# Equus caballus Isoform of A0A3Q2HNV9, ATP synthase mitochondrial F1 complex assembly factor 2 (ATPAF2) [A0A9L0RTE3]

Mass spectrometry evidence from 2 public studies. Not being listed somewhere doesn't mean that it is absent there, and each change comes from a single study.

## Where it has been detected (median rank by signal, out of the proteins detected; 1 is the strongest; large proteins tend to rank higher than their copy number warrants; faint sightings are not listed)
* right atrium	#1800 of 3000 (1 study)
* left atrium	#1900 of 3100 (1 study)
* left ventricle	#2400 of 3600 (2 studies, 1500 to 3200)